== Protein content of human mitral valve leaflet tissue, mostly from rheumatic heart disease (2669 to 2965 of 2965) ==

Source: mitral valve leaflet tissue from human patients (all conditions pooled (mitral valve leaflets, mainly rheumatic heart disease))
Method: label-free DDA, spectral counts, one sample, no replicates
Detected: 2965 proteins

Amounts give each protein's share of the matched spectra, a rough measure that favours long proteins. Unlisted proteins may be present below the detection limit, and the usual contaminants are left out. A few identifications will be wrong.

MRPS35 [P82673] [8.6 ppm]
PFDN5 [Q99471] [8.6 ppm]
DPYD [Q12882] [8.6 ppm]
RIGI [O95786] [8.6 ppm]
GSDME [O60443] [8.6 ppm]
GP1BA [A0A0C4DGZ8] [8.6 ppm]
TIMM21 [Q9BVV7] [8.6 ppm]
HACD3 [Q9P035] [8.6 ppm]
IRAG1 [Q9Y6F6] [8.6 ppm]
GNL1 [P36915] [8.6 ppm]
ALDH18A1 [P54886] [8.6 ppm]
CYP2J2 [P51589] [8.6 ppm]
CLGN [O14967] [8.6 ppm]
HPD [P32754] [8.6 ppm]
MRPL49 [Q13405] [7.7 ppm]
MRPS25 [P82663] [7.7 ppm]
DCXR [J3KS22] [7.7 ppm]
MRPL15 [E5RIZ4] [7.7 ppm]
COMMD10 [D6RJ90] [7.7 ppm]
FILIP1L [C9JYJ6] [7.7 ppm]
DNAJB6 [A0A0J9YX62] [7.7 ppm]
CTPS2 [Q9NRF8] [7.7 ppm]
TAPBP [A0A0G2JH37] [7.7 ppm]
PDE3A [Q14432] [7.7 ppm]
OXR1 [Q8N573] [7.7 ppm]
HGD [H7C576] [7.7 ppm]
DPM1 [A0A804HJ93] [7.7 ppm]
COMMD4 [Q9H0A8] [7.7 ppm]
CHMP1A [F8VVT7] [7.7 ppm]
PRKD1 [F8WBA3] [7.7 ppm]
MYBBP1A [I3L1L3] [7.7 ppm]
EIF5B [O60841] [7.7 ppm]
ADGRE5 [P48960] [7.7 ppm]
KRTDAP [P60985] [7.7 ppm]
PKD2 [Q13563] [7.7 ppm]
COBLL1 [Q53SF7] [7.7 ppm]
CD276 [Q5ZPR3] [7.7 ppm]
POPDC1 [Q8NE79] [7.7 ppm]
RPL3L [Q92901] [7.7 ppm]
AIF1L [Q9BQI0] [7.7 ppm]
OSGEP [Q9NPF4] [7.7 ppm]
DTD1 [Q8TEA8] [7.7 ppm]
SLC12A4 [Q9UP95] [7.7 ppm]
VLDLR [A0A7P0T8N6] [7.7 ppm]
BID [P55957] [7.7 ppm]
CLYBL [Q8N0X4] [7.7 ppm]
HSD17B8 [Q92506] [7.7 ppm]
PANK4 [H0YA26] [6.9 ppm]
CHGA [P10645] [6.9 ppm]
PEBP4 [Q96S96] [6.9 ppm]
COL28A1 [Q2UY09] [6.9 ppm]
TPD52 [P55327] [6.9 ppm]
THOP1 [P52888] [6.9 ppm]
DAP3 [P51398] [6.9 ppm]
RCC1 [P18754] [6.9 ppm]
PPIL1 [Q9Y3C6] [6.9 ppm]
F13B [P05160] [6.9 ppm]
NUP93 [H3BVG0] [6.9 ppm]
HK3 [P52790] [6.9 ppm]
SCRIB [A0A669KB89] [6.9 ppm]
ATXN10 [Q9UBB4] [6.9 ppm]
IBA57 [Q5T440] [6.9 ppm]
MRPS34 [C9JJ19] [6.9 ppm]
PAXX [Q9BUH6] [6.9 ppm]
TBC1D17 [M0R2L2] [6.9 ppm]
MYPN [A0A087WX60] [6.9 ppm]
STAU1 [O95793] [6.9 ppm]
CYP27A1 [Q02318] [6.9 ppm]
INPP5A [Q5T1B5] [6.9 ppm]
GHDC [Q8N2G8] [6.9 ppm]
HDAC2 [Q92769] [6.9 ppm]
SCYL1 [Q96KG9] [6.9 ppm]
SDR39U1 [Q9NRG7] [6.9 ppm]
LSM2 [Q9Y333] [6.9 ppm]
AMT [P48728] [6.9 ppm]
LEP [P41159] [6.9 ppm]
ATP2B1 [P20020] [6.9 ppm]
LZTFL1 [H7C488] [6.9 ppm]
SNW1 [G3V3A4] [6.9 ppm]
SEC62 [F8WCJ7] [6.9 ppm]
CCDC93 [F8W9X7] [6.9 ppm]
BNIP3 [F6RP06] [6.9 ppm]
ACP2 [E9PHY0] [6.9 ppm]
CRELD1 [A0A669KB87] [6.9 ppm]
SCAMP1 [A0A087WXB0] [6.9 ppm]
LYRM4 [Q9HD34] [6 ppm]
ARMT1 [Q9H993] [6 ppm]
MRPL47 [Q9HD33] [6 ppm]
FBXO7 [Q9Y3I1] [6 ppm]
EMC3 [Q9P0I2] [6 ppm]
IRGQ [Q8WZA9] [6 ppm]
TAP2 [X5CMH5] [6 ppm]
TINAGL1 [Q9GZM7] [6 ppm]
CETP [P11597] [6 ppm]
TIAL1 [Q01085] [6 ppm]
PIK3R1 [P27986] [6 ppm]
NCF2 [P19878] [6 ppm]
BPI [P17213] [6 ppm]
GP1BB [P13224] [6 ppm]
PRPF6 [O94906] [6 ppm]
CRTAP [O75718] [6 ppm]
AGFG1 [B8ZZY2] [6 ppm]
RBPMS [B4E3T4] [6 ppm]
PSTPIP1 [B4E1Z9] [6 ppm]
TACO1 [A0A804HJB7] [6 ppm]
FAT4 [A0A7P0T1I0] [6 ppm]
PXN [A0A1B0GU60] [6 ppm]
PNPLA8 [A0A0C4DG51] [6 ppm]
ATP2A3 [Q93084] [6 ppm]
UBAC1 [Q9BSL1] [6 ppm]
RAB22A [Q9UL26] [6 ppm]
ATL1 [Q8WXF7] [6 ppm]
PHKB [Q93100] [6 ppm]
SPG7 [A0A2R8Y4Y7] [6 ppm]
MLIP [D6RHX6] [6 ppm]
ABCB8 [Q9NUT2] [6 ppm]
MRPS18B [A0A0G2JIC6] [6 ppm]
CCDC43 [Q96MW1] [6 ppm]
SLC27A6 [Q9Y2P4] [6 ppm]
NPEPL1 [Q8NDH3] [6 ppm]
LIPE [Q05469] [6 ppm]
MRE11 [P49959] [6 ppm]
SERPINE1 [P05121] [6 ppm]
PFKFB2 [O60825] [6 ppm]
EPB41 [A0A2R8YCW8] [6 ppm]
ABHD16A [A0A0G2JJD3] [6 ppm]
PPM1A [P35813] [5.1 ppm]
ETFRF1 [Q6IPR1] [5.1 ppm]
GOLGB1 [Q14789] [5.1 ppm]
CCDC141 [Q6ZP82] [5.1 ppm]
TNPO2 [O14787] [5.1 ppm]
HLA-DQB1 [P01920] [5.1 ppm]
ANGPTL1 [O95841] [5.1 ppm]
CPSF6 [F8WJN3] [5.1 ppm]
PCDHGC3 [A0A087X1P2] [5.1 ppm]
APP [A0A0A0MRG2] [5.1 ppm]
IDE [A0A7I2V610] [5.1 ppm]
NDUFAF5 [B3KR61] [5.1 ppm]
TOM1L2 [B7Z2U2] [5.1 ppm]
PTGR3 [Q8N4Q0] [5.1 ppm]
ACYP1 [G3V2U7] [5.1 ppm]
TOR1A [O14656] [5.1 ppm]
AP1G1 [O43747] [5.1 ppm]
MRPS14 [O60783] [5.1 ppm]
PTGS1 [P23219] [5.1 ppm]
SGSH [P51688] [5.1 ppm]
ISCA2 [Q86U28] [5.1 ppm]
MPC1 [Q9Y5U8] [5.1 ppm]
SNRNP40 [Q96DI7] [5.1 ppm]
KIRREL1 [Q96J84] [5.1 ppm]
SPATA20 [A0A0U1RRL8] [5.1 ppm]
DNAJC7 [K7EIH8] [5.1 ppm]
RAB27B [O00194] [5.1 ppm]
KLHL41 [O60662] [5.1 ppm]
TIPRL [O75663] [5.1 ppm]
MMRN1 [Q13201] [5.1 ppm]
ACOX1 [Q15067] [5.1 ppm]
TRIM72 [Q6ZMU5] [5.1 ppm]
MFN1 [Q8IWA4] [5.1 ppm]
MRPL41 [Q8IXM3] [5.1 ppm]
GFM2 [Q969S9] [5.1 ppm]
CLPB [Q9H078] [5.1 ppm]
ACTR10 [Q9NZ32] [5.1 ppm]
SEC63 [Q9UGP8] [5.1 ppm]
PXK [W5RWE6] [5.1 ppm]
MCU [S4R468] [5.1 ppm]
DYNLT1 [P63172] [5.1 ppm]
ATP13A1 [Q9HD20] [5.1 ppm]
LMF2 [Q9BU23] [5.1 ppm]
BCAT1 [P54687] [5.1 ppm]
YARS2 [H0YHS6] [4.3 ppm]
OSBPL1A [J3QSB8] [4.3 ppm]
TACC2 [O95359] [4.3 ppm]
NTN1 [O95631] [4.3 ppm]
SFTPB [P07988] [4.3 ppm]
RBM25 [E9PQU5] [4.3 ppm]
GCLM [P48507] [4.3 ppm]
GDF10 [P55107] [4.3 ppm]
MRPL28 [Q13084] [4.3 ppm]
RFTN1 [Q14699] [4.3 ppm]
TP53I3 [Q53FA7] [4.3 ppm]
FKBP15 [Q5T1M5] [4.3 ppm]
CCDC127 [Q96BQ5] [4.3 ppm]
SYTL4 [Q96C24] [4.3 ppm]
RBM12 [Q9NTZ6] [4.3 ppm]
ARMCX1 [Q9P291] [4.3 ppm]
WARS2 [Q9UGM6] [4.3 ppm]
BAZ1B [Q9UIG0] [4.3 ppm]
TBC1D2B [Q9UPU7] [4.3 ppm]
VPS37B [F5H1F6] [4.3 ppm]
DOCK2 [Q92608] [4.3 ppm]
NDUFAF1 [A0A7I2YQA4] [4.3 ppm]
ARMCX2 [Q7L311] [4.3 ppm]
RAB11FIP5 [A0A1B0GTL5] [4.3 ppm]
MMP24OS [A0A0U1RRL7] [4.3 ppm]
ISG15 [A0A096LNZ9] [4.3 ppm]
EXOG [Q9Y2C4] [4.3 ppm]
NELFB [A0A5H1ZRP4] [4.3 ppm]
MRPS7 [J3QKW2] [4.3 ppm]
PRKAB2 [O43741] [4.3 ppm]
PI4KA [P42356] [4.3 ppm]
LYPLAL1 [Q5VWZ2] [4.3 ppm]
PPTC7 [Q8NI37] [4.3 ppm]
NEK7 [Q8TDX7] [3.4 ppm]
ABHD11 [Q8NFV4] [3.4 ppm]
POGLUT1 [Q8NBL1] [3.4 ppm]
LMOD2 [Q6P5Q4] [3.4 ppm]
TRMT10C [Q7L0Y3] [3.4 ppm]
IGSF8 [Q969P0] [3.4 ppm]
EARS2 [Q5JPH6] [3.4 ppm]
GPAT3 [Q53EU6] [3.4 ppm]
PPP2R5E [Q16537] [3.4 ppm]
PKN1 [Q16512] [3.4 ppm]
NCF4 [Q15080] [3.4 ppm]
BECN1 [Q14457] [3.4 ppm]
ACOT11 [Q8WXI4] [3.4 ppm]
TRIM55 [Q9BYV6] [3.4 ppm]
REPS1 [Q96D71] [3.4 ppm]
LRRC39 [Q96DD0] [3.4 ppm]
ACOX2 [Q99424] [3.4 ppm]
TARS2 [Q9BW92] [3.4 ppm]
DHODH [Q02127] [3.4 ppm]
MRPL40 [Q9NQ50] [3.4 ppm]
AASDHPPT [Q9NRN7] [3.4 ppm]
PALS2 [Q9NZW5] [3.4 ppm]
ITGA11 [Q9UKX5] [3.4 ppm]
WDR37 [Q9Y2I8] [3.4 ppm]
EMC4 [S4R329] [3.4 ppm]
UQCC2 [V5IRT4] [3.4 ppm]
MRRF [X6RDS5] [3.4 ppm]
DMPK [Q09013] [3.4 ppm]
AFG1L [Q8WV93] [3.4 ppm]
METAP1 [P53582] [3.4 ppm]
FRY [A0A2R8Y5V8] [3.4 ppm]
STX2 [P32856] [3.4 ppm]
PPCS [Q9HAB8] [3.4 ppm]
CARS2 [Q9HA77] [3.4 ppm]
MTOR [P42345] [3.4 ppm]
TMEM143 [B4DMT0] [3.4 ppm]
SEMA3B [A0A0C4DGV8] [3.4 ppm]
ACSL4 [A0A804HI36] [3.4 ppm]
PRKAA2 [A0A087WXX9] [3.4 ppm]
EFHD2 [Q96C19] [3.4 ppm]
ABCB7 [A0A087WW65] [3.4 ppm]
FLT1 [A0A1W2PNW4] [3.4 ppm]
ASAP2 [O43150] [3.4 ppm]
PRUNE1 [A0A3B3ITN0] [3.4 ppm]
NHERF1 [O14745] [3.4 ppm]
ANOS1 [P23352] [3.4 ppm]
G3BP2 [A0A7I2V3P9] [3.4 ppm]
OSBP [P22059] [3.4 ppm]
LIN7A [O14910] [3.4 ppm]
TMEM11 [P17152] [3.4 ppm]
PLXND1 [H0YAB2] [3.4 ppm]
C17orf49 [F8W038] [3.4 ppm]
MIX23 [C9JQ41] [3.4 ppm]
DNAJC10 [A0A7P0TAQ9] [3.4 ppm]
SIRT5 [A0A7P0TA05] [3.4 ppm]
TTC19 [Q6DKK2] [2.6 ppm]
RAD50 [Q92878] [2.6 ppm]
KANK3 [Q6NY19] [2.6 ppm]
VIT [Q6UXI7] [2.6 ppm]
THSD4 [Q6ZMP0] [2.6 ppm]
PHLDB2 [Q86SQ0] [2.6 ppm]
ARMC8 [Q8IUR7] [2.6 ppm]
ARHGAP18 [Q8N392] [2.6 ppm]
GADD45GIP1 [Q8TAE8] [2.6 ppm]
MRPS26 [Q9BYN8] [2.6 ppm]
NCLN [Q969V3] [2.6 ppm]
PGAM5 [Q96HS1] [2.6 ppm]
VPS13A [Q96RL7] [2.6 ppm]
MIPEP [Q99797] [2.6 ppm]
RAB9B [Q9NP90] [2.6 ppm]
GIMAP4 [Q9NUV9] [2.6 ppm]
AGO1 [Q9UL18] [2.6 ppm]
MRPL23 [Q16540] [2.6 ppm]
HERC4 [Q5GLZ8] [2.6 ppm]
ALDH3A1 [A8MYB8] [2.6 ppm]
ABR [Q12979] [2.6 ppm]
MID1 [A0A087X255] [2.6 ppm]
MME [A0A7I2U302] [2.6 ppm]
ATP11A [H0Y547] [2.6 ppm]
OGDHL [Q9ULD0] [2.6 ppm]
HARS2 [A0A2R8Y5P7] [2.6 ppm]
SERPINB8 [P50452] [2.6 ppm]
CUL4A [Q13619] [2.6 ppm]
PTPRF [P10586] [2.6 ppm]
TPCN1 [B7Z3R2] [2.6 ppm]
PRKCD [Q05655] [2.6 ppm]
ISCU [F5H5N2] [2.6 ppm]
DPYSL4 [O14531] [2.6 ppm]
MMP9 [P14780] [2.6 ppm]
PLA2G4A [P47712] [2.6 ppm]
RPL34 [P49207] [2.6 ppm]
NAGLU [P54802] [2.6 ppm]
CTBS [Q01459] [2.6 ppm]
FHOD1 [Q9Y613] [2.6 ppm]